Sus scrofa Ig mu chain C region (A0A287ALC1)

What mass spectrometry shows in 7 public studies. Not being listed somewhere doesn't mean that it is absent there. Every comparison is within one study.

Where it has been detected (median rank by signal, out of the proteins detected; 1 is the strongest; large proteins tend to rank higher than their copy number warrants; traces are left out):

- glomerulus	#15 of 1400 (1 study)
- endometrium	#130 of 5100 (1 study)
- ileal contents	#140 of 270 (1 study)
- heart left ventricle	#740 of 3500 (1 study)
- kidney	#1500 of 3300 (1 study)

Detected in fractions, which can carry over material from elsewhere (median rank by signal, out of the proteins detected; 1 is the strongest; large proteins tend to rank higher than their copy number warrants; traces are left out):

- milk, extracellular vesicles	#2 of 280 (1 study)
- liver, microsomes	#160 of 1600 (1 study)